Aedes aegypti 5576370, Integrin beta

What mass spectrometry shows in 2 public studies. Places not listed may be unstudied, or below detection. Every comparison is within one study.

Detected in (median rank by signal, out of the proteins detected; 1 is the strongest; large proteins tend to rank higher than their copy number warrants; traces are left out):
- Aag-2 cells; no. 650 of 1400 (1 study)
- Aag-2 cells (Aedes aegypti with Chikungunya virus); no. 630 of 1300 (1 study)
- testis (Aedes aegypti with Wolbachia pipientis); no. 1400 of 2400 (1 study)